Protein content of human NCI-H1299 lung carcinoma cells with lipase gene edits (1 to 267 of 7745)

NCI-H1299 is a human non-small cell lung carcinoma cell line. Lines lacking adipose triglyceride lipase (ATGL) or monoglyceride lipase (MGL), which together release fatty acids from stored triglycerides, were made by CRISPR-Cas9 alongside a non-targeting control. This page combines the whole-cell proteomes of the control and both knockout lines.

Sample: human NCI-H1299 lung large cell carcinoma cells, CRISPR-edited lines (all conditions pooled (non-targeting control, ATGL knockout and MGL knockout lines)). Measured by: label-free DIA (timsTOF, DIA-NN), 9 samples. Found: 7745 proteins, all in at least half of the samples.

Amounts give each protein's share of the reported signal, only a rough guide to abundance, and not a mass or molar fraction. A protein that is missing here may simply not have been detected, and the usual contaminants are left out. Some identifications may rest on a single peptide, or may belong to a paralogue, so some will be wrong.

| rank | symbol | accession | name | amount (ppm) |
| --- | --- | --- | --- | --- |
| 1 | H4C1 | P62805 | Histone H4 | 8900 |
| 2 | PPIA | P62937 | Peptidyl-prolyl cis-trans isomerase A | 8300 |
| 3 | ACTB/ACTG1 | P60709 | Actin, cytoplasmic 1 | 6900 |
| 4 | HSPA8 | P11142 | Heat shock cognate 71 kDa protein | 6800 |
| 5 | VIM | P08670 | Vimentin | 6600 |
| 6 | TUBA1C | Q9BQE3 | Tubulin alpha-1C chain | 6000 |
| 7 | HSP90AB1 | P08238 | Heat shock protein HSP 90-beta | 5700 |
| 8 | H2BC12L | P57053 | Histone H2B type F-S | 5700 |
| 9 | H2AC20/H2AC18 | Q16777 | Histone H2A type 2-C | 5200 |
| 10 | H2AC21 | Q8IUE6 | Histone H2A type 2-B | 5200 |
| 11 | GAPDH | P04406 | Glyceraldehyde-3-phosphate dehydrogenase | 5000 |
| 12 | TUBB | P07437 | Tubulin beta chain | 5000 |
| 13 | ENO1 | P06733 | Alpha-enolase | 4900 |
| 14 | HSP90AA1 | P07900 | Heat shock protein HSP 90-alpha | 4700 |
| 15 | HSPE1 | P61604 | 10 kDa heat shock protein, mitochondrial | 4300 |
| 16 | LDHB | P07195 | L-lactate dehydrogenase B chain | 4300 |
| 17 | RPS27A | P62979 | Ubiquitin-ribosomal protein eS31 fusion protein | 4100 |
| 18 | H1-4 | P10412 | Histone H1.4 | 4000 |
| 19 | MIF | P14174 | Macrophage migration inhibitory factor | 3500 |
| 20 | MDH2 | P40926 | Malate dehydrogenase, mitochondrial | 3400 |
| 21 | YWHAZ | P63104 | 14-3-3 protein zeta/delta | 3400 |
| 22 | RPL6 | Q02878 | Large ribosomal subunit protein eL6 | 3200 |
| 23 | PRDX1 | Q06830 | Peroxiredoxin-1 | 3100 |
| 24 | RPS18 | P62269 | Small ribosomal subunit protein uS13 | 3100 |
| 25 | EEF1A1/EEF1A1P5 | P68104 | Elongation factor 1-alpha 1 | 3000 |
| 26 | HSP90B1 | P14625 | Endoplasmin | 2900 |
| 27 | RPSA | P08865 | Small ribosomal subunit protein uS2 | 2900 |
| 28 | PFN1 | P07737 | Profilin-1 | 2900 |
| 29 | RPL23A | P62750 | Large ribosomal subunit protein uL23 | 2900 |
| 30 | PKM | P14618 | Pyruvate kinase PKM | 2900 |
| 31 | RAN | P62826 | GTP-binding nuclear protein Ran | 2900 |
| 32 | EEF2 | P13639 | Elongation factor 2 | 2800 |
| 33 | CFL1 | P23528 | Cofilin-1 | 2800 |
| 34 | H1-5 | P16401 | Histone H1.5 | 2700 |
| 35 | TUBB4A | P04350 | Tubulin beta-4A chain | 2700 |
| 36 | LGALS1 | P09382 | Galectin-1 | 2700 |
| 37 | MSN | P26038 | Moesin | 2700 |
| 38 | CCT8 | P50990 | T-complex protein 1 subunit theta | 2700 |
| 39 | RPS9 | P46781 | Small ribosomal subunit protein uS4 | 2700 |
| 40 | EIF4A1 | P60842 | Eukaryotic initiation factor 4A-I | 2700 |
| 41 | RPS14 | P62263 | Small ribosomal subunit protein uS11 | 2600 |
| 42 | PTGES3 | Q15185 | Prostaglandin E synthase 3 | 2600 |
| 43 | RPL26 | P61254 | Large ribosomal subunit protein uL24 | 2600 |
| 44 | CLIC1 | O00299 | Chloride intracellular channel protein 1 | 2600 |
| 45 | HSPD1 | P10809 | 60 kDa heat shock protein, mitochondrial | 2500 |
| 46 | HNRNPU | Q00839 | Heterogeneous nuclear ribonucleoprotein U | 2500 |
| 47 | RPS25 | P62851 | Small ribosomal subunit protein eS25 | 2500 |
| 48 | MAGEA4 | P43358 | Melanoma-associated antigen 4 | 2500 |
| 49 | ANXA2 | P07355 | Annexin A2 | 2400 |
| 50 | RPS8 | P62241 | Small ribosomal subunit protein eS8 | 2300 |
| 51 | RNF114 | Q9Y508 | E3 ubiquitin-protein ligase RNF114 | 2300 |
| 52 | SLC25A5 | P05141 | ADP/ATP translocase 2 | 2300 |
| 53 | HNRNPA1 | P09651 | Heterogeneous nuclear ribonucleoprotein A1 | 2300 |
| 54 | PCBP2 | Q15366 | Poly(rC)-binding protein 2 | 2300 |
| 55 | PHB1 | P35232 | Prohibitin 1 | 2300 |
| 56 | TPI1 | P60174 | Triosephosphate isomerase | 2200 |
| 57 | LDHA | P00338 | L-lactate dehydrogenase A chain | 2200 |
| 58 | YWHAE | P62258 | 14-3-3 protein epsilon | 2200 |
| 59 | PRDX6 | P30041 | Peroxiredoxin-6 | 2200 |
| 60 | ATP5F1A | P25705 | ATP synthase F(1) complex subunit alpha, mitochondrial | 2200 |
| 61 | RPS3 | P23396 | Small ribosomal subunit protein uS3 | 2100 |
| 62 | AHNAK | Q09666 | Neuroblast differentiation-associated protein AHNAK | 2100 |
| 63 | HNRNPA2B1 | P22626 | Heterogeneous nuclear ribonucleoproteins A2/B1 | 2000 |
| 64 | HNRNPC | P07910 | Heterogeneous nuclear ribonucleoproteins C1/C2 | 2000 |
| 65 | TUBA4A | P68366 | Tubulin alpha-4A chain | 2000 |
| 66 | RPS6 | P62753 | Small ribosomal subunit protein eS6 | 2000 |
| 67 | PHB2 | Q99623 | Prohibitin-2 | 2000 |
| 68 | RTN4 | Q9NQC3 | Reticulon-4 | 2000 |
| 69 | NME2 | P22392 | Nucleoside diphosphate kinase B | 2000 |
| 70 | RPL4 | P36578 | Large ribosomal subunit protein uL4 | 1900 |
| 71 | RPL13 | P26373 | Large ribosomal subunit protein eL13 | 1900 |
| 72 | HSPA9 | P38646 | Stress-70 protein, mitochondrial | 1900 |
| 73 | PABPC1 | P11940 | Polyadenylate-binding protein 1 | 1900 |
| 74 | RPS3A | P61247 | Small ribosomal subunit protein eS1 | 1900 |
| 75 | RPLP2 | P05387 | Large ribosomal subunit protein P2 | 1900 |
| 76 | TUBB6 | Q9BUF5 | Tubulin beta-6 chain | 1900 |
| 77 | HNRNPH1 | P31943 | Heterogeneous nuclear ribonucleoprotein H | 1800 |
| 78 | PGAM1 | P18669 | Phosphoglycerate mutase 1 | 1800 |
| 79 | CAP1 | Q01518 | Adenylyl cyclase-associated protein 1 | 1800 |
| 80 | H3C1/H3-3A/H3C15 | P68431 | Histone H3.1 | 1800 |
| 81 | NME1 | P15531 | Nucleoside diphosphate kinase A | 1800 |
| 82 | STIP1 | P31948 | Stress-induced-phosphoprotein 1 | 1800 |
| 83 | GSTO1 | P78417 | Glutathione S-transferase omega-1 | 1700 |
| 84 | HNRNPK | P61978 | Heterogeneous nuclear ribonucleoprotein K | 1700 |
| 85 | EEF1D | P29692 | Elongation factor 1-delta | 1700 |
| 86 | MT-CO2 | P00403 | Cytochrome c oxidase subunit 2 | 1700 |
| 87 | ATP5F1B | P06576 | ATP synthase F(1) complex subunit beta, mitochondrial | 1700 |
| 88 | H2BC17/H2BC3/H2BC21 | P23527 | Histone H2B type 1-O | 1700 |
| 89 | RPS21 | P63220 | Small ribosomal subunit protein eS21 | 1700 |
| 90 | FAU | P62861 | Ubiquitin-like FUBI-ribosomal protein eS30 fusion protein | 1700 |
| 91 | SLC25A3 | Q00325 | Solute carrier family 25 member 3 | 1700 |
| 92 | PGK1 | P00558 | Phosphoglycerate kinase 1 | 1600 |
| 93 | RPS13 | P62277 | Small ribosomal subunit protein uS15 | 1600 |
| 94 | NCL | P19338 | Nucleolin | 1600 |
| 95 | NPM1 | P06748 | Nucleophosmin | 1600 |
| 96 | XRCC5 | P13010 | X-ray repair cross-complementing protein 5 | 1600 |
| 97 | RPL27A | P46776 | Large ribosomal subunit protein uL15 | 1600 |
| 98 | KATNAL2 | Q8IYT4 | Katanin p60 ATPase-containing subunit A-like 2 | 1600 |
| 99 | PARK7 | Q99497 | Parkinson disease protein 7 | 1600 |
| 100 | RPS2 | P15880 | Small ribosomal subunit protein uS5 | 1500 |
| 101 | TPM2 | P07951 | Tropomyosin beta chain | 1500 |
| 102 | ASNS | P08243 | Asparagine synthetase [glutamine-hydrolyzing] | 1500 |
| 103 | ACTN4 | O43707 | Alpha-actinin-4 | 1500 |
| 104 | RACK1 | P63244 | Small ribosomal subunit protein RACK1 | 1500 |
| 105 | TUBB3 | Q13509 | Tubulin beta-3 chain | 1500 |
| 106 | FBL | P22087 | rRNA 2'-O-methyltransferase fibrillarin | 1500 |
| 107 | FASN | P49327 | Fatty acid synthase | 1500 |
| 108 | LRRC59 | Q96AG4 | Leucine-rich repeat-containing protein 59 | 1500 |
| 109 | HSPA1A/HSPA1B | P0DMV8 | Heat shock 70 kDa protein 1A | 1500 |
| 110 | VCP | P55072 | Transitional endoplasmic reticulum ATPase | 1400 |
| 111 | PAFAH1B3 | Q15102 | Platelet-activating factor acetylhydrolase IB subunit alpha1 | 1400 |
| 112 | RPS16 | P62249 | Small ribosomal subunit protein uS9 | 1400 |
| 113 | AHCY | P23526 | Adenosylhomocysteinase | 1400 |
| 114 | FLNC | Q14315 | Filamin-C | 1400 |
| 115 | YBX1 | P67809 | Y-box-binding protein 1 | 1400 |
| 116 | PCBP1 | Q15365 | Poly(rC)-binding protein 1 | 1400 |
| 117 | KPNA2 | P52292 | Importin subunit alpha-1 | 1400 |
| 118 | ATP5MG | O75964 | ATP synthase F(0) complex subunit g, mitochondrial | 1400 |
| 119 | ANXA1 | P04083 | Annexin A1 | 1300 |
| 120 | PA2G4 | Q9UQ80 | Proliferation-associated protein 2G4 | 1300 |
| 121 | UCHL1 | P09936 | Ubiquitin carboxyl-terminal hydrolase isozyme L1 | 1300 |
| 122 | TAGLN2 | P37802 | Transgelin-2 | 1300 |
| 123 | ARHGDIA | P52565 | Rho GDP-dissociation inhibitor 1 | 1300 |
| 124 | EIF6 | P56537 | Eukaryotic translation initiation factor 6 | 1300 |
| 125 | CCT6A | P40227 | T-complex protein 1 subunit zeta | 1300 |
| 126 | RPL18 | Q07020 | Large ribosomal subunit protein eL18 | 1300 |
| 127 | RPL17 | P18621 | Large ribosomal subunit protein uL22 | 1300 |
| 128 | HNRNPM | P52272 | Heterogeneous nuclear ribonucleoprotein M | 1300 |
| 129 | EEF1G | P26641 | Elongation factor 1-gamma | 1300 |
| 130 | TUBB4B | P68371 | Tubulin beta-4B chain | 1300 |
| 131 | MDH1 | P40925 | Malate dehydrogenase, cytoplasmic | 1300 |
| 132 | RPL9 | P32969 | Large ribosomal subunit protein uL6 | 1300 |
| 133 | RPS28 | P62857 | Small ribosomal subunit protein eS28 | 1300 |
| 134 | DDX5 | P17844 | Probable ATP-dependent RNA helicase DDX5 | 1300 |
| 135 | HSPA5 | P11021 | Endoplasmic reticulum chaperone BiP | 1200 |
| 136 | RPL30 | P62888 | Large ribosomal subunit protein eL30 | 1200 |
| 137 | COX4I1 | P13073 | Cytochrome c oxidase subunit 4 isoform 1, mitochondrial | 1200 |
| 138 | TCP1 | P17987 | T-complex protein 1 subunit alpha | 1200 |
| 139 | DDX39B | Q13838 | Spliceosome RNA helicase DDX39B | 1200 |
| 140 | ALDOA | P04075 | Fructose-bisphosphate aldolase A | 1200 |
| 141 | CS | O75390 | Citrate synthase, mitochondrial | 1200 |
| 142 | SERPINB6 | P35237 | Serpin B6 | 1200 |
| 143 | STMN1 | P16949 | Stathmin | 1200 |
| 144 | CCT3 | P49368 | T-complex protein 1 subunit gamma | 1200 |
| 145 | RPLP1 | P05386 | Large ribosomal subunit protein P1 | 1200 |
| 146 | SYNCRIP | O60506 | Heterogeneous nuclear ribonucleoprotein Q | 1200 |
| 147 | RPLP0 | P05388 | Large ribosomal subunit protein uL10 | 1200 |
| 148 | PDCD5 | O14737 | Programmed cell death protein 5 | 1200 |
| 149 | NONO | Q15233 | Non-POU domain-containing octamer-binding protein | 1100 |
| 150 | H2AZ1/H2AZ2 | P0C0S5 | Histone H2A.Z | 1100 |
| 151 | TUFM | P49411 | Elongation factor Tu, mitochondrial | 1100 |
| 152 | NOP2 | P46087 | 28S rRNA (cytosine(4447)-C(5))-methyltransferase | 1100 |
| 153 | RPS15A | P62244 | Small ribosomal subunit protein uS8 | 1100 |
| 154 | RPL8 | P62917 | Large ribosomal subunit protein uL2 | 1100 |
| 155 | MYL6 | P60660 | Myosin light polypeptide 6 | 1100 |
| 156 | RPL14 | P50914 | Large ribosomal subunit protein eL14 | 1100 |
| 157 | FABP5 | Q01469 | Fatty acid-binding protein 5 | 1100 |
| 158 | RPL7 | P18124 | Large ribosomal subunit protein uL30 | 1100 |
| 159 | LMNA | P02545 | Prelamin-A/C | 1100 |
| 160 | RPL22 | P35268 | Large ribosomal subunit protein eL22 | 1100 |
| 161 | SET | Q01105 | Protein SET | 1100 |
| 162 | NAP1L1 | P55209 | Nucleosome assembly protein 1-like 1 | 1100 |
| 163 | SRSF3 | P84103 | Serine/arginine-rich splicing factor 3 | 1100 |
| 164 | RPL23 | P62829 | Large ribosomal subunit protein uL14 | 1100 |
| 165 | HSPA4 | P34932 | Heat shock 70 kDa protein 4 | 1100 |
| 166 | RPL12 | P30050 | Large ribosomal subunit protein uL11 | 1000 |
| 167 | RPL31 | P62899 | Large ribosomal subunit protein eL31 | 1000 |
| 168 | RPL10A | P62906 | Large ribosomal subunit protein uL1 | 1000 |
| 169 | CCT7 | Q99832 | T-complex protein 1 subunit eta | 1000 |
| 170 | RPL11 | P62913 | Large ribosomal subunit protein uL5 | 1000 |
| 171 | CROCC | Q5TZA2 | Rootletin | 1000 |
| 172 | TIMM13 | Q9Y5L4 | Mitochondrial import inner membrane translocase subunit Tim13 | 1000 |
| 173 | RPL36 | Q9Y3U8 | Large ribosomal subunit protein eL36 | 1000 |
| 174 | SRSF6 | Q13247 | Serine/arginine-rich splicing factor 6 | 1000 |
| 175 | RPL3 | P39023 | Large ribosomal subunit protein uL3 | 1000 |
| 176 | PPIB | P23284 | Peptidyl-prolyl cis-trans isomerase B | 1000 |
| 177 | DDT | P30046 | D-dopachrome decarboxylase | 1000 |
| 178 | RPS7 | P62081 | Small ribosomal subunit protein eS7 | 1000 |
| 179 | RPS12 | P25398 | Small ribosomal subunit protein eS12 | 990 |
| 180 | RPS24 | P62847 | Small ribosomal subunit protein eS24 | 990 |
| 181 | AHSA1 | O95433 | Activator of 90 kDa heat shock protein ATPase homolog 1 | 990 |
| 182 | HNRNPD | Q14103 | Heterogeneous nuclear ribonucleoprotein D0 | 990 |
| 183 | DDOST | P39656 | Dolichyl-diphosphooligosaccharide--protein glycosyltransferase 48 kDa subunit | 990 |
| 184 | RPS26 | P62854 | Small ribosomal subunit protein eS26 | 980 |
| 185 | XRCC6 | P12956 | X-ray repair cross-complementing protein 6 | 980 |
| 186 | RPL7A | P62424 | Large ribosomal subunit protein eL8 | 980 |
| 187 | CPNE3 | O75131 | Copine-3 | 970 |
| 188 | MAP4 | P27816 | Microtubule-associated protein 4 | 970 |
| 189 | MTHFD1 | P11586 | C-1-tetrahydrofolate synthase, cytoplasmic | 970 |
| 190 | RPL24 | P83731 | Large ribosomal subunit protein eL24 | 970 |
| 191 | RPS19 | P39019 | Small ribosomal subunit protein eS19 | 970 |
| 192 | RUVBL1 | Q9Y265 | RuvB-like 1 | 970 |
| 193 | PDIA3 | P30101 | Protein disulfide-isomerase A3 | 970 |
| 194 | UAP1 | Q16222 | UDP-N-acetylhexosamine pyrophosphorylase | 950 |
| 195 | CCT4 | P50991 | T-complex protein 1 subunit delta | 950 |
| 196 | GAGE1 | P0DTW1 | G antigen 1 | 950 |
| 197 | DARS1 | P14868 | Aspartate--tRNA ligase, cytoplasmic | 940 |
| 198 | RPS4X | P62701 | Small ribosomal subunit protein eS4, X isoform | 940 |
| 199 | RAB1B | Q9H0U4 | Ras-related protein Rab-1B | 940 |
| 200 | TKT | P29401 | Transketolase | 940 |
| 201 | FUS | P35637 | RNA-binding protein FUS | 930 |
| 202 | PSMC3 | P17980 | 26S proteasome regulatory subunit 6A | 930 |
| 203 | IGF2BP1 | Q9NZI8 | Insulin-like growth factor 2 mRNA-binding protein 1 | 930 |
| 204 | DDX21 | Q9NR30 | Nucleolar RNA helicase 2 | 930 |
| 205 | ARPC4 | P59998 | Actin-related protein 2/3 complex subunit 4 | 920 |
| 206 | RAB11A | P62491 | Ras-related protein Rab-11A | 920 |
| 207 | PEBP1 | P30086 | Phosphatidylethanolamine-binding protein 1 | 910 |
| 208 | SRP14 | P37108 | Signal recognition particle 14 kDa protein | 900 |
| 209 | EIF4H | Q15056 | Eukaryotic translation initiation factor 4H | 900 |
| 210 | RPL10 | P27635 | Large ribosomal subunit protein uL16 | 900 |
| 211 | IMPDH2 | P12268 | Inosine-5'-monophosphate dehydrogenase 2 | 900 |
| 212 | ARF1 | P84077 | ADP-ribosylation factor 1 | 890 |
| 213 | RPS27 | P42677 | Small ribosomal subunit protein eS27 | 890 |
| 214 | UBE2I | P63279 | SUMO-conjugating enzyme UBC9 | 890 |
| 215 | BANF1 | O75531 | Barrier-to-autointegration factor | 890 |
| 216 | UBA1 | P22314 | Ubiquitin-like modifier-activating enzyme 1 | 880 |
| 217 | EZR | P15311 | Ezrin | 880 |
| 218 | SNRPB | P14678 | Small nuclear ribonucleoprotein-associated proteins B and B' | 880 |
| 219 | FLNA | P21333 | Filamin-A | 880 |
| 220 | DDX3X | O00571 | ATP-dependent RNA helicase DDX3X | 870 |
| 221 | ISYNA1 | Q9NPH2 | Inositol-3-phosphate synthase 1 | 870 |
| 222 | DUT | P33316 | Deoxyuridine 5'-triphosphate nucleotidohydrolase, mitochondrial | 870 |
| 223 | RPL35A | P18077 | Large ribosomal subunit protein eL33 | 870 |
| 224 | RPS5 | P46782 | Small ribosomal subunit protein uS7 | 860 |
| 225 | SNRNP70 | P08621 | U1 small nuclear ribonucleoprotein 70 kDa | 860 |
| 226 | PRKDC | P78527 | DNA-dependent protein kinase catalytic subunit | 850 |
| 227 | ILF3 | Q12906 | Interleukin enhancer-binding factor 3 | 840 |
| 228 | SUB1 | P53999 | Activated RNA polymerase II transcriptional coactivator p15 | 840 |
| 229 | CKB | P12277 | Creatine kinase B-type | 840 |
| 230 | RPL18A | Q02543 | Large ribosomal subunit protein eL20 | 830 |
| 231 | RPL5 | P46777 | Large ribosomal subunit protein uL18 | 830 |
| 232 | SERBP1 | Q8NC51 | SERPINE1 mRNA-binding protein 1 | 820 |
| 233 | GLRX3 | O76003 | Glutaredoxin-3 | 820 |
| 234 | YBX3 | P16989 | Y-box-binding protein 3 | 820 |
| 235 | RPL35 | P42766 | Large ribosomal subunit protein uL29 | 810 |
| 236 | VDAC2 | P45880 | Non-selective voltage-gated ion channel VDAC2 | 810 |
| 237 | SEPTIN2 | Q15019 | Septin-2 | 810 |
| 238 | HNRNPF | P52597 | Heterogeneous nuclear ribonucleoprotein F | 810 |
| 239 | GDI2 | P50395 | Rab GDP dissociation inhibitor beta | 810 |
| 240 | EIF3A | Q14152 | Eukaryotic translation initiation factor 3 subunit A | 800 |
| 241 | SRM | P19623 | Spermidine synthase | 800 |
| 242 | ANP32B | Q92688 | Acidic leucine-rich nuclear phosphoprotein 32 family member B | 800 |
| 243 | KPNB1 | Q14974 | Importin subunit beta-1 | 800 |
| 244 | CLTC | Q00610 | Clathrin heavy chain 1 | 790 |
| 245 | PRDX3 | P30048 | Thioredoxin-dependent peroxide reductase, mitochondrial | 790 |
| 246 | CCT2 | P78371 | T-complex protein 1 subunit beta | 790 |
| 247 | RPL13A | P40429 | Large ribosomal subunit protein uL13 | 790 |
| 248 | WDR1 | O75083 | WD repeat-containing protein 1 | 780 |
| 249 | YWHAG | P61981 | 14-3-3 protein gamma | 780 |
| 250 | PRPS1 | P60891 | Ribose-phosphate pyrophosphokinase 1 | 780 |
| 251 | CDK1 | P06493 | Cyclin-dependent kinase 1 | 780 |
| 252 | ANXA5 | P08758 | Annexin A5 | 780 |
| 253 | ETF1 | P62495 | Eukaryotic peptide chain release factor subunit 1 | 770 |
| 254 | GMPS | P49915 | GMP synthase [glutamine-hydrolyzing] | 770 |
| 255 | SRI | P30626 | Sorcin | 770 |
| 256 | RPL27 | P61353 | Large ribosomal subunit protein eL27 | 770 |
| 257 | PAICS | P22234 | Bifunctional phosphoribosylaminoimidazole carboxylase/phosphoribosylaminoimidazole succinocarboxamide synthetase | 770 |
| 258 | RPL15 | P61313 | Large ribosomal subunit protein eL15 | 760 |
| 259 | CDC37 | Q16543 | Hsp90 co-chaperone Cdc37 | 760 |
| 260 | MYL12B | O14950 | Myosin regulatory light chain 12B | 760 |
| 261 | PSMA4 | P25789 | Proteasome subunit alpha type-4 | 750 |
| 262 | TPM3 | P06753 | Tropomyosin alpha-3 chain | 750 |
| 263 | NT5E | P21589 | 5'-nucleotidase | 750 |
| 264 | TRIM28 | Q13263 | Transcription intermediary factor 1-beta | 740 |
| 265 | CANX | P27824 | Calnexin | 740 |
| 266 | VDAC1 | P21796 | Non-selective voltage-gated ion channel VDAC1 | 740 |
| 267 | UBQLN1 | Q9UMX0 | Ubiquilin-1 | 740 |

No epithelial keratin is among the most abundant proteins here. Vimentin, galectin-1 and moesin rank high instead, in keeping with the mesenchymal-like character of this line. Histones, chaperones, glycolytic enzymes and ribosomal proteins make up most of the rest of the top.